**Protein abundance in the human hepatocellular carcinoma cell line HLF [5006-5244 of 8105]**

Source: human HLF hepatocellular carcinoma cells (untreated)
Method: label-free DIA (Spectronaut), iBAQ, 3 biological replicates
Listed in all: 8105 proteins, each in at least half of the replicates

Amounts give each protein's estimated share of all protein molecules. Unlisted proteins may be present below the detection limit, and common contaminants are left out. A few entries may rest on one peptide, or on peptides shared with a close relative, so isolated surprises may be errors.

gene	name	abundance (ppm)	detected in
MTERF3	Transcription termination factor 3, mitochondrial	4.7	3/3
BLM	RecQ-like DNA helicase BLM	4.7	3/3
INTS5	Integrator complex subunit 5	4.7	3/3
ATAD2	ATPase family AAA domain-containing protein 2	4.7	3/3
UVRAG	UV radiation resistance-associated gene protein	4.7	3/3
CEBPG	CCAAT/enhancer-binding protein gamma	4.7	3/3
PTER	N-acetyltaurine hydrolase	4.7	3/3
MIA3	Transport and Golgi organization protein 1 homolog	4.7	3/3
SMURF2	E3 ubiquitin-protein ligase SMURF2	4.7	3/3
NFRKB	Nuclear factor related to kappa-B-binding protein	4.7	3/3
POLD4	DNA polymerase delta subunit 4	4.7	3/3
CNNM3	Metal transporter CNNM3	4.7	3/3
INTS9	Integrator complex subunit 9	4.7	3/3
FBXO30	F-box only protein 30	4.7	3/3
MITF	Microphthalmia-associated transcription factor	4.7	3/3
MKNK1	MAP kinase-interacting serine/threonine-protein kinase 1	4.7	3/3
MAN2C1	Alpha-mannosidase 2C1	4.7	3/3
UBE2D3	Ubiquitin-conjugating enzyme E2 D3	4.7	3/3
PEX5	Peroxisomal targeting signal 1 receptor	4.7	3/3
TMEM237	Transmembrane protein 237	4.7	3/3
CPTP	Ceramide-1-phosphate transfer protein	4.7	3/3
NCAPG2	Condensin-2 complex subunit G2	4.7	3/3
B9D1	B9 domain-containing protein 1	4.7	3/3
COL3A1	Collagen alpha-1(III) chain	4.7	3/3
MED24	Mediator of RNA polymerase II transcription subunit 24	4.7	3/3
LGMN	Legumain	4.7	3/3
PTPRJ	Receptor-type tyrosine-protein phosphatase eta	4.7	3/3
SLC39A10	Zinc transporter ZIP10	4.7	3/3
CDR2	Cerebellar degeneration-related protein 2	4.7	3/3
CCNY	Cyclin-Y	4.6	3/3
CLSPN	Claspin	4.6	3/3
POLE	DNA polymerase epsilon catalytic subunit A	4.6	3/3
SNX33	Sorting nexin-33	4.6	3/3
RHBDF1	Inactive rhomboid protein 1	4.6	3/3
STK39	STE20/SPS1-related proline-alanine-rich protein kinase	4.6	3/3
PANK3	Pantothenate kinase 3	4.6	3/3
GTSE1	G2 and S phase-expressed protein 1	4.6	3/3
RAD51C	DNA repair protein RAD51 homolog 3	4.6	3/3
NFIC	Nuclear factor 1 C-type	4.6	3/3
FUT11	GDP-fucose protein O-fucosyltransferase 4	4.6	3/3
RBM45	RNA-binding protein 45	4.6	3/3
WDCP	WD repeat and coiled-coil-containing protein	4.6	3/3
TSPYL4	Testis-specific Y-encoded-like protein 4	4.6	3/3
POLRMT	DNA-directed RNA polymerase, mitochondrial	4.6	3/3
NCK2	Cytoplasmic protein NCK2	4.6	3/3
ALKBH3	Alpha-ketoglutarate-dependent dioxygenase alkB homolog 3	4.6	3/3
TADA3	Transcriptional adapter 3	4.6	3/3
LONP2	Lon protease homolog 2, peroxisomal	4.6	3/3
B4GALT1	Beta-1,4-galactosyltransferase 1	4.6	3/3
TUSC3	Dolichyl-diphosphooligosaccharide--protein glycosyltransferase subunit TUSC3	4.6	3/3
STARD7	StAR-related lipid transfer protein 7, mitochondrial	4.6	3/3
TNFRSF10A	Tumor necrosis factor receptor superfamily member 10A	4.6	3/3
PGS1	CDP-diacylglycerol--glycerol-3-phosphate 3-phosphatidyltransferase, mitochondrial	4.6	3/3
SUMO3	Small ubiquitin-related modifier 3	4.6	3/3
MED8	Mediator of RNA polymerase II transcription subunit 8	4.6	3/3
GPCPD1	Glycerophosphocholine phosphodiesterase GPCPD1	4.6	3/3
REL	Proto-oncogene c-Rel	4.6	3/3
SYP	Synaptophysin	4.6	3/3
TRABD	TraB domain-containing protein	4.5	3/3
WIZ	Protein Wiz	4.5	3/3
MAZ	Myc-associated zinc finger protein	4.5	3/3
NSMCE1	Non-structural maintenance of chromosomes element 1 homolog	4.5	3/3
RIC8B	Chaperone Ric-8B	4.5	3/3
MICAL2	[F-actin]-monooxygenase MICAL2	4.5	3/3
CXXC1	CXXC-type zinc finger protein 1	4.5	3/3
LRCH4	Leucine-rich repeat and calponin homology domain-containing protein 4	4.5	3/3
BCAM	Basal cell adhesion molecule	4.5	3/3
ORC1	Origin recognition complex subunit 1	4.5	3/3
PSRC1	Proline/serine-rich coiled-coil protein 1	4.5	3/3
FZD7	Frizzled-7	4.5	3/3
COMTD1	Catechol O-methyltransferase domain-containing protein 1	4.5	3/3
MED30	Mediator of RNA polymerase II transcription subunit 30	4.5	3/3
DTNBP1	Dysbindin	4.5	3/3
FGF1	Fibroblast growth factor 1	4.5	3/3
ANKRD52	Serine/threonine-protein phosphatase 6 regulatory ankyrin repeat subunit C	4.5	3/3
PRXL2C	Peroxiredoxin-like 2C	4.5	3/3
RPS6KB2	Ribosomal protein S6 kinase beta-2	4.5	3/3
ARL15	ADP-ribosylation factor-like protein 15	4.5	3/3
FARP1	FERM, ARHGEF and pleckstrin domain-containing protein 1	4.5	3/3
XPC	DNA repair protein complementing XP-C cells	4.5	3/3
DVL3	Segment polarity protein dishevelled homolog DVL-3	4.5	3/3
ACTR6	Actin-related protein 6	4.5	3/3
PPP2R5B	Serine/threonine-protein phosphatase 2A 56 kDa regulatory subunit beta isoform	4.5	3/3
PMF1	Polyamine-modulated factor 1	4.5	3/3
CDK12	Cyclin-dependent kinase 12	4.5	3/3
SORT1	Sortilin	4.5	3/3
DGCR8	Microprocessor complex subunit DGCR8	4.5	3/3
SFN	14-3-3 protein sigma	4.5	3/3
SCAF1	Splicing factor, arginine/serine-rich 19	4.5	3/3
ZMYND11	Zinc finger MYND domain-containing protein 11	4.5	3/3
PGM2L1	Glucose 1,6-bisphosphate synthase	4.5	3/3
TRIM27	Zinc finger protein RFP	4.4	3/3
AGL	Glycogen debranching enzyme	4.4	3/3
XRN1	5'-3' exoribonuclease 1	4.4	3/3
RAD1	Cell cycle checkpoint protein RAD1	4.4	3/3
TRAPPC6B	Trafficking protein particle complex subunit 6B	4.4	3/3
CCDC9B	Coiled-coil domain-containing protein 9B	4.4	3/3
MECR	Enoyl-[acyl-carrier-protein] reductase, mitochondrial	4.4	3/3
RBM15B	Putative RNA-binding protein 15B	4.4	3/3
DMXL1	DmX-like protein 1	4.4	3/3
FAM3A	Protein FAM3A	4.4	3/3
CDC42EP2	Cdc42 effector protein 2	4.4	3/3
SHKBP1	SH3KBP1-binding protein 1	4.4	3/3
POSTN	Periostin	4.4	3/3
PTPMT1	Phosphatidylglycerophosphatase and protein-tyrosine phosphatase 1	4.4	3/3
YIPF1	Protein YIPF1	4.4	2/3
CPEB4	Cytoplasmic polyadenylation element-binding protein 4	4.4	3/3
NAA16	N-alpha-acetyltransferase 16, NatA auxiliary subunit	4.4	3/3
NAGLU	Alpha-N-acetylglucosaminidase	4.4	3/3
TASOR	Protein TASOR	4.4	3/3
INTS4	Integrator complex subunit 4	4.4	3/3
SKA1	SKA complex subunit 1	4.4	3/3
FTCD	Formimidoyltransferase-cyclodeaminase	4.4	3/3
CHKB	Choline/ethanolamine kinase	4.4	3/3
HSPA1L	Heat shock 70 kDa protein 1-like	4.4	3/3
OIP5	Protein Mis18-beta	4.4	3/3
ADAM17	Disintegrin and metalloproteinase domain-containing protein 17	4.4	3/3
ATF7	Cyclic AMP-dependent transcription factor ATF-7	4.4	3/3
SCFD2	Sec1 family domain-containing protein 2	4.4	3/3
FAM168A	Protein FAM168A	4.4	3/3
PTDSS1	Phosphatidylserine synthase 1	4.4	3/3
RAI1	Retinoic acid-induced protein 1	4.4	3/3
SLC25A32	Solute carrier family 25 member 32	4.3	3/3
C3	Complement C3	4.3	3/3
LUM	Lumican	4.3	3/3
ARV1	Protein ARV1	4.3	3/3
SUPT7L	STAGA complex 65 subunit gamma	4.3	3/3
SURF6	Surfeit locus protein 6	4.3	3/3
FCHSD2	F-BAR and double SH3 domains protein 2	4.3	3/3
VPS35L	VPS35 endosomal protein-sorting factor-like	4.3	3/3
C7orf25	UPF0415 protein C7orf25	4.3	3/3
MED16	Mediator of RNA polymerase II transcription subunit 16	4.3	3/3
ATP2C1	Calcium-transporting ATPase type 2C member 1	4.3	3/3
ARHGAP10	Rho GTPase-activating protein 10	4.3	3/3
ZCCHC10	Zinc finger CCHC domain-containing protein 10	4.3	3/3
TMEM40	Transmembrane protein 40	4.3	3/3
CCDC167	Coiled-coil domain-containing protein 167	4.3	3/3
PDK3	[Pyruvate dehydrogenase (acetyl-transferring)] kinase isozyme 3, mitochondrial	4.3	3/3
ARID2	AT-rich interactive domain-containing protein 2	4.3	3/3
COQ3	Ubiquinone biosynthesis O-methyltransferase, mitochondrial	4.3	3/3
NFIB	Nuclear factor 1 B-type	4.3	3/3
GUSB	Beta-glucuronidase	4.3	3/3
LPCAT4	Lysophospholipid acyltransferase LPCAT4	4.3	3/3
FAM120C	Constitutive coactivator of PPAR-gamma-like protein 2	4.3	3/3
TXNDC15	Thioredoxin domain-containing protein 15	4.3	3/3
PLCB1	1-phosphatidylinositol 4,5-bisphosphate phosphodiesterase beta-1	4.3	3/3
OTUD7B	OTU domain-containing protein 7B	4.3	3/3
GCC2	GRIP and coiled-coil domain-containing protein 2	4.3	3/3
PRXL2A	Peroxiredoxin-like 2A	4.3	3/3
ERCC4	DNA repair endonuclease XPF	4.3	3/3
CYBC1	Cytochrome b-245 chaperone 1	4.3	3/3
TIMM10B	Mitochondrial import inner membrane translocase subunit Tim10 B	4.3	3/3
MED25	Mediator of RNA polymerase II transcription subunit 25	4.3	3/3
PCCB	Propionyl-CoA carboxylase beta chain, mitochondrial	4.3	3/3
ALG9	Alpha-1,2-mannosyltransferase ALG9	4.3	3/3
CDK8	Cyclin-dependent kinase 8	4.2	3/3
GAN	Gigaxonin	4.2	3/3
MAPK8	Mitogen-activated protein kinase 8	4.2	3/3
C19orf12	Protein C19orf12	4.2	3/3
IRAK2	Interleukin-1 receptor-associated kinase-like 2	4.2	3/3
HEATR5B	HEAT repeat-containing protein 5B	4.2	3/3
EPB41	Protein 4.1	4.2	3/3
MYRF	Myelin regulatory factor	4.2	2/3
TCF12	Transcription factor 12	4.2	3/3
NAV1	Neuron navigator 1	4.2	3/3
GNA12	Guanine nucleotide-binding protein subunit alpha-12	4.2	3/3
INPP1	Inositol polyphosphate 1-phosphatase	4.2	3/3
TBC1D22A	TBC1 domain family member 22A	4.2	3/3
VIRMA	Protein virilizer homolog	4.2	3/3
ZNF148	Zinc finger protein 148	4.2	3/3
ITGA1	Integrin alpha-1	4.2	3/3
C17orf75	Protein Njmu-R1	4.2	3/3
WDR76	WD repeat-containing protein 76	4.2	3/3
BCL7B	B-cell CLL/lymphoma 7 protein family member B	4.2	3/3
KLHDC4	Kelch domain-containing protein 4	4.2	3/3
HEATR6	HEAT repeat-containing protein 6	4.2	3/3
ARFRP1	ADP-ribosylation factor-related protein 1	4.2	3/3
CDK17	Cyclin-dependent kinase 17	4.2	3/3
INTS10	Integrator complex subunit 10	4.2	3/3
JUP	Junction plakoglobin	4.2	3/3
BIRC6	Dual E2 ubiquitin-conjugating enzyme/E3 ubiquitin-protein ligase BIRC6	4.2	3/3
TTYH3	Protein tweety homolog 3	4.2	3/3
RAB3IP	Rab-3A-interacting protein	4.2	3/3
ACAP2	Arf-GAP with coiled-coil, ANK repeat and PH domain-containing protein 2	4.2	3/3
SUMF1	Formylglycine-generating enzyme	4.2	3/3
NEMP1	Nuclear envelope integral membrane protein 1	4.2	3/3
SPTY2D1	Protein SPT2 homolog	4.2	3/3
PRMT7	Protein arginine N-methyltransferase 7	4.2	3/3
ISG20L2	Interferon-stimulated 20 kDa exonuclease-like 2	4.2	3/3
RERE	Arginine-glutamic acid dipeptide repeats protein	4.1	3/3
FAM111B	Serine protease FAM111B	4.1	3/3
SMC6	Structural maintenance of chromosomes protein 6	4.1	3/3
FHL1	Four and a half LIM domains protein 1	4.1	3/3
COQ7	NADPH-dependent 3-demethoxyubiquinone 3-hydroxylase, mitochondrial	4.1	3/3
ITPRID2	Protein ITPRID2	4.1	3/3
FBXO9	F-box only protein 9	4.1	3/3
AKAP11	A-kinase anchor protein 11	4.1	3/3
FUCA1	Tissue alpha-L-fucosidase	4.1	3/3
HAUS6	HAUS augmin-like complex subunit 6	4.1	3/3
FILIP1L	Filamin A-interacting protein 1-like	4.1	3/3
KIF14	Kinesin-like protein KIF14	4.1	3/3
STARD10	START domain-containing protein 10	4.1	3/3
MAN1A2	Mannosyl-oligosaccharide 1,2-alpha-mannosidase IB	4.1	3/3
BCL2L2	Bcl-2-like protein 2	4.1	3/3
TPGS1	Tubulin polyglutamylase complex subunit 1	4.1	3/3
MIS18A	Protein Mis18-alpha	4.1	3/3
DNAJC16	DnaJ homolog subfamily C member 16	4.1	3/3
PHYH	Phytanoyl-CoA dioxygenase, peroxisomal	4.1	3/3
TMEM254	Transmembrane protein 254	4.1	3/3
MSRA	Mitochondrial peptide methionine sulfoxide reductase	4.1	3/3
MTERF4	Transcription termination factor 4, mitochondrial	4.1	3/3
DENND4C	DENN domain-containing protein 4C	4.1	3/3
CENPS	Centromere protein S	4.1	3/3
SLC16A3	Monocarboxylate transporter 4	4.1	2/3
JADE1	Protein Jade-1	4.1	3/3
MED11	Mediator of RNA polymerase II transcription subunit 11	4.1	3/3
BRD7	Bromodomain-containing protein 7	4.1	3/3
TRAM1	Translocating chain-associated membrane protein 1	4.1	3/3
TRAFD1	TRAF-type zinc finger domain-containing protein 1	4.1	3/3
ATR	Serine/threonine-protein kinase ATR	4.1	3/3
B4GALT7	Beta-1,4-galactosyltransferase 7	4.1	3/3
MYO5A	Unconventional myosin-Va	4.1	3/3
NCOR1	Nuclear receptor corepressor 1	4.1	3/3
XXYLT1	Xyloside xylosyltransferase 1	4.1	3/3
RNASEH1	Ribonuclease H1	4.1	3/3
SKA2	Spindle and kinetochore-associated protein 2	4.1	3/3
EAF1	ELL-associated factor 1	4.1	3/3
COBLL1	Cordon-bleu protein-like 1	4.1	3/3
KAT8	Histone acetyltransferase KAT8	4.1	3/3
SP3	Transcription factor Sp3	4	3/3
C2orf76	UPF0538 protein C2orf76	4	3/3
CNOT11	CCR4-NOT transcription complex subunit 11	4	3/3
SQLE	Squalene monooxygenase	4	3/3
TOR3A	Torsin-3A	4	3/3
CRELD2	Protein disulfide isomerase CRELD2	4	3/3
DHDDS	Dehydrodolichyl diphosphate synthase complex subunit DHDDS	4	3/3
CREG2	Protein CREG2	4	3/3
LTN1	E3 ubiquitin-protein ligase listerin	4	3/3
FSAF1	40S small subunit processome assembly factor 1	4	3/3